Neurospora crassa CENP-V/GFA domain-containing protein (NCU04342)

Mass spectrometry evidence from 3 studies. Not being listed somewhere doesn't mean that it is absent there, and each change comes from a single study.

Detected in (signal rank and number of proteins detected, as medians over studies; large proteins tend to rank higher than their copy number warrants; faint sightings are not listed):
* mycelium	#400 of 3600 (1 study)
* cultured cells	#620 of 3200 (2 studies, 430 to 810)
* conidia	#900 of 3600 (1 study)